## Smim26, Gene model 561, (NCBI) in Mus musculus

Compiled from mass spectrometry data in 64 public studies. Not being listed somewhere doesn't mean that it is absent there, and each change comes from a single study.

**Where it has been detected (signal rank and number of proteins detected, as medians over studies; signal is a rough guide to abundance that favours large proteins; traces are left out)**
* cardiomyocytes  no. 560 of 5500 (1 study)
* kidney tubules  no. 1800 of 6100 (2 studies, 1200 to 2400)
* cortical neurons  no. 2100 of 6500 (2 studies, 600 to 3700)
* hepatocytes  no. 2000 of 4800 (2 studies, 540 to 3600)
* heart  no. 2600 of 5900 (5 studies, 1100 to 3100)
* IMG microglial cells  no. 3000 of 7700 (2 studies, 2700 to 3400)
* heart infarct border zone  no. 2000 of 2900 (1 study)
* intestinal epithelial cells  no. 3300 of 7300 (1 study)
* skeletal muscle  no. 2700 of 4600 (1 study)
* hippocampal neurons  no. 3700 of 8000 (1 study)
* right ventricle  no. 3000 of 5000 (2 studies, 2800 to 3300)
* BV-2 cells  no. 3700 of 7100 (2 studies, 3000 to 4300)
* brain endothelial cells  no. 2900 of 4300 (1 study)
* adipose tissue  no. 3600 of 6500 (1 study)
* stomach  no. 3900 of 7700 (1 study)
* hypothalamus  no. 3600 of 6600 (2 studies, 3100 to 4200)
* liver  no. 3600 of 6500 (17 studies, middle half 3000 to 4600)
* kidney  no. 4100 of 7900 (5 studies, 2200 to 5300)
* left ventricle  no. 3200 of 4800 (1 study)
* cancer-associated fibroblasts  no. 3500 of 5500 (1 study)
* striatum  no. 4200 of 7800 (1 study)
* embryonic fibroblasts  no. 5100 of 9000 (1 study)
* CD4+ T cells  no. 4700 of 7600 (2 studies, 4100 to 5200)
* CD8+ T cells  no. 5100 of 7500 (2 studies, 4900 to 5300)
* brain  no. 5300 of 8100 (4 studies, 2800 to 7400)
* kidney glomerulus  no. 5800 of 8800 (1 study)

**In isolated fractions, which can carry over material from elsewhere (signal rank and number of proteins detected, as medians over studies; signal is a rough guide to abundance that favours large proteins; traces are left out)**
* heart, mitochondria  no. 410 of 3000 (1 study)

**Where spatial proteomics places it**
* mitochondrion  liver

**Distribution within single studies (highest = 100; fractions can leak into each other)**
* kidney 100, liver 50, brain 40

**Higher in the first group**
* LPS and IL-4 (24 h) vs naive — CD19+ B cells sorted from lymph nodes of adult C57BL/6 mice — 1.6× (n=3)
* anti-IgM (40 h) vs naive — B cells purified from lymph nodes of adult C57BL/6 mice — 2.1× (n=3)
* anti-IgM + anti-CD40 (40 h) vs naive — B cells purified from lymph nodes of adult C57BL/6 mice — 1.7× (n=3)
* FOXK1 overexpression vs empty vector, both activated with CD3/CD28 for 24 h — primary CD4+ T cells from mice transduced with a Foxk1 vector vs primary CD4+ T cells from mice transduced with an empty vector — 1.5× (n=4)
* CD3/CD28 activation for 24 h vs non-stimulated, empty vector — primary CD4+ T cells from mice transduced with an empty vector — 2.3× (n=4)
* CD3/CD28 activation for 48 h vs non-stimulated, empty vector — primary CD4+ T cells from mice transduced with an empty vector — 3.1× (n=4)
* CD3/CD28 stimulation for 48 h vs not stimulated, Foxk1 knockout — CD8+ T cells from wild-type mice — 2.2× (n=4)
* CYLD-deficient vs wild-type, day 3 of reprogramming — mouse embryonic fibroblasts and early iPSC colonies during reprogramming with Yamanaka factors — 1.7× (n=3)
* day 3 vs day 0 of reprogramming, CYLD-deficient — mouse embryonic fibroblasts and early iPSC colonies during reprogramming with Yamanaka factors — 1.5× (n=3)
* CHIR99021 only (PD0325901 withdrawn) for 1 day vs 2iL — mouse E14Tg2a embryonic stem cells — 2.6× (n=3)
* PD0325901 only (CHIR99021 withdrawn) for 1 day vs 2iL — mouse E14Tg2a embryonic stem cells — 3× (n=3)
* CHIR99021 only (PD0325901 withdrawn) for 3 days vs 2iL — mouse E14Tg2a embryonic stem cells — 2.7× (n=3)
* 4 weeks vs 1 week of age — kidney of C57BL/6J mice — 2.5× (n=10)
* IMT vs vehicle, both on a high-fat diet — liver tissue of adult male C57BL/6N mice on a high-fat diet — 1.7× (n=3)
* IMT vs vehicle, both on a chow diet — ultrapure mitochondria isolated from liver of adult male C57BL/6N mice on a chow diet — 1.9× (n=3)

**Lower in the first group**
* adenine-induced chronic kidney disease vs control diet, both vehicle-treated — tibial bone marrow of adult male C57BL/6JCrl mice — 1.5× (n=5)
* Usp30 knockout vs wild type, IL-2 maintained — in vitro activated cytotoxic T lymphocytes from mouse, maintained in IL-2 — quantified only in WT IL-2 (n=4)
* Usp30 knockout vs wild type, both restimulated with anti-CD3 for 4.5 h — in vitro activated cytotoxic T lymphocytes from mouse, maintained in IL-2 — 5.7× (n=4)
* serum/LIF steady state vs 2iL ground state — mouse E14Tg2a embryonic stem cells — 2.1× (n=3)
* 2iL to serum/LIF for 3 days vs 2iL — mouse E14Tg2a embryonic stem cells — 1.9× (n=3)
* 50 nM rapamycin (40 h) vs DMSO in Ctu1 knockout cells — mouse EPP2 pancreatic cancer cells with doxycycline-induced Cas9 — 1.6× (n=5)
* 50 nM rapamycin (40 h) vs DMSO in Elp3 knockout cells — mouse EPP2 pancreatic cancer cells with doxycycline-induced Cas9 — 1.8× (n=5)
* medium from Atg7 knockout adipocytes vs medium from wild type adipocytes, both on high-fat diet — medium conditioned for 24 h by gonadal white adipose tissue adipocytes from high-fat-diet-fed mice — 2.9× (n=4)
* Ssbp1 knockout vs control — ultrapure mitochondria isolated from hearts of 17-week-old mice — 1.9× (n=5)
* heterozygous Chchd10 mutant knock-in vs wild type — heart tissue of mice — 1.6× (n=4)
* Polrmt knockout vs control — Percoll-purified mitochondria from hearts of mice — 1.8× (n=9)
* liver-specific Uox knockout vs control — kidney of mice with hepatocyte-specific Uox deletion and control mice — 1.6× (n=6)
* high-fat diet, L-NAME and chronic hypoxia vs standard chow diet — left ventricle of adult mice — 2× (n=5)
* chronic hypoxia added to high-fat diet and L-NAME vs high-fat diet and L-NAME alone — left ventricle of adult mice — 2.2× (n=5)
* Psmb7 knockout vs ROSA control knockout, both stimulated with LPS — RAW264.7-Dox-Cas9 mouse macrophage cells with Cas9 induced by doxycycline — 1.6× (n=3)

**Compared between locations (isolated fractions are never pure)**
* kidney vs brain — Mus musculus — 2.5× higher (n=2)